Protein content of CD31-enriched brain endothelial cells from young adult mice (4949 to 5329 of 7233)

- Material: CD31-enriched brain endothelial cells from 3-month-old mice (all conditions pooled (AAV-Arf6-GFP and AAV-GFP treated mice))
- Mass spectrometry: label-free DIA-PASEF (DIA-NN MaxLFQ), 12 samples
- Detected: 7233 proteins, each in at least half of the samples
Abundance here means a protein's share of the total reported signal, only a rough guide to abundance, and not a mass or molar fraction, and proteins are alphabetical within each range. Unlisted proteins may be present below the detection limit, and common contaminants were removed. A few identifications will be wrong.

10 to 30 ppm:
- 9930111J21Rik1
- Abcd4
- Acnat1
- Adap2
- Adarb1
- Adipor1
- Agap1
- Angel2
- Ank3
- Ankh
- Ankhd1
- Ankrd17
- Ankzf1
- Apod
- Arel1
- Arhgap12
- Arhgef6
- Armt1
- Ascc3
- Atat1
- Atg16l1
- Atg4b
- Atp9b
- B3galt6
- B3GNT2
- Bag1
- Bag2
- Bbs4
- Bbs5
- Bcas1
- Bcl2
- Becn1
- Brpf3
- Bsdc1
- Bysl
- C2cd5
- Cadm4
- Camkv
- Capn6
- Cc2d1b
- Ccdc9
- Ccnt1
- Ccnyl1
- Ccz1
- Cd99l2
- Cdk4
- Cdkal1
- Ces1c
- Cetn3
- Cfap251
- Cgn
- Chchd4
- Chmp7
- Chpt1
- Chuk
- Ciao1
- Ciao2a
- Cnnm2
- Cog6
- Colgalt2
- Commd1
- CON235
- Coq8a
- Cox7a2l
- Cradd
- Crtap
- Cth
- Ctnna3
- Cttnbp2nl
- Cwc27
- Cyb5d2
- Cygb
- Cyp4v2
- D2hgdh
- Daglb
- Ddhd1
- Ddo
- Def6
- Dennd11
- Dennd6a
- Dhx8
- Dmgdh
- Dnajb12
- Dtx3
- Dus3l
- Dzank1
- Echdc2
- Edem3
- Eed
- Efnb1
- Egln1
- Eif1b
- Eif4e2
- Eif4ebp2
- Elapor2
- Elp4
- Emg1
- Ephb4
- Eps8
- Ercc4
- Exosc5
- Exosc6
- F3
- F8a1
- Fam118a
- Fam210a
- Fen1
- Fmnl2
- Fnbp4
- Foxp1
- Fuz
- Gad1
- Galns
- Gas7
- Gatb
- Gdpgp1
- Gfm2
- Glrx5
- Gm7694
- Gna12
- Golga3
- Golga4
- Gpr180
- Gtf2b
- Gxylt1
- Haus4
- Heatr1
- Heatr3
- Hmgcs1
- Hnmt
- Hook1
- Idua
- Ift43
- Ift46
- Ift52
- Igfbp2
- Ighm
- Inpp4a
- Inpp5f
- Ints10
- Ints14
- Ints4
- Ipo8
- Irak1
- Itch
- Itga4
- Jmjd8
- Jund
- Katna1
- Kcmf1
- Kcnab1
- Kcnc3
- Kdm2a
- Kdm3b
- Keap1
- Klc3
- Kpna2
- Larp4
- Lcn2
- Lgi3
- Lin7a
- Lpcat4
- Lrch2
- Ltn1
- Maged2
- Man1a2
- Man1c1
- Map4k4
- Mapkap1
- Mast4
- Mb
- Mcm6
- Med25
- Metap1
- Mical3
- Mlf1
- Mndal
- Mpv17l2
- Mras
- Mrc1
- Mrpl20
- Mrps10
- Msh6
- Mtg1
- Mtr
- Mtus1
- Mycbp2
- Naa20
- Napepld
- Naprt
- Nars2
- Nasp
- Nbn
- Ncor2
- Nde1
- Nek1
- Neu1
- Nfatc2ip
- Nfrkb
- Nid2
- Nkain4
- Nme9
- Nop10
- Notch4
- Ntpcr
- Ocrl
- Oma1
- Osbpl2
- Palm3
- Pam16
- Paqr4
- Pard6b
- Parn
- Paxx
- Pcbp4
- Pcdhgc3
- Pdcd11
- Pgpep1
- Phaf1
- Phc2
- Phf24
- Pigq
- Pik3ca
- Pld1
- Plekha1
- Plxnd1
- Pmvk
- Polk
- Polr2g
- Ppil2
- Ppil3
- Ppm1l
- Ppp1r10
- Ppt2
- Ppwd1
- Prcp
- Prkca
- Prkcq
- Prkg1
- Prlr
- Prpf39
- Prrt2
- Ptprj
- Pum2
- Pyhin1
- Q3TQI7, Splicing factor C9orf78 homolog
- Q5EBG8, Uncharacterized protein C1orf50 homolog
- Qtrt2
- Rab3c
- Rabggtb
- Rabl2
- Rap2c
- Rbks
- Rbm26
- Rbm28
- Rcsd1
- Rfc4
- Rfc5
- Rft1
- Rgcc
- Rhod
- Rint1
- Rnf31
- Rnf40
- Rph3a
- Rpl22l1
- Rrm2b
- Rtf1
- Saal1
- Sap30bp
- Sbf2
- Sco1
- Sdhaf4
- Senp7
- Serpina1d
- Serpinb8
- Sgms1
- Sh2b1
- Sh3bp1
- Shank2
- Sipa1l1
- Slc16a2
- Slc19a3
- Slc1a1
- Slc1a5
- Slc25a19
- Slc25a21
- Slc25a32
- Slc28a3
- Slc2a12
- Slc30a5
- Slc35e1
- Slc35f2
- Slc36a1
- Slc38a1
- Slc39a3
- Slc44a3
- Slc66a3
- Slc7a2
- Smad4
- Snf8
- Snx4
- Sox17
- Spast
- Spata13
- Specc1
- Specc1l
- Spin1
- Sptbn4
- Srl
- Ssh3
- Ssu72
- Stat5b
- Stk10
- Stk36
- Stk38l
- Stx1a
- Sugct
- Supt4h1a/Supt4h1b
- Susd2
- Svip
- SWISS-PROT:P28800
- Synrg
- Taf15
- Taf7
- Tbc1d10a
- Tbl1xr1/Tbl1x
- Tdrd3
- Tgfb2
- Thbs1
- Thoc5
- Tie1
- Tigar
- Timm17a
- Tlcd1
- Tle5
- Tmcc3
- Tmem263
- Tmem278
- Tmem59
- Tmem9
- Tmod2
- Tmtc1
- Tpst1
- Tradd
- Trappc10
- Trim12c
- Trim21
- Trim56
- Trio
- Trip6
- Trmt2a
- Tspan8
- Ttc8
- Tusc3
- Tut7
- Ubap2
- Unc5b
- Uqcc2
- Urb1
- Usp25
- Usp6nl
- Utp20
- Vamp4
- Vezf1
- Vma22
- Vps8
- Wdr20
- Wwp2
- Zap70
- Zbtb8os
- Zc3h11a
- Zc3h7b
- Zfand1
- Zfr
- Zftraf1
- Zgpat
- Zmiz1
- Zmym4
- Zranb2
- Zyg11b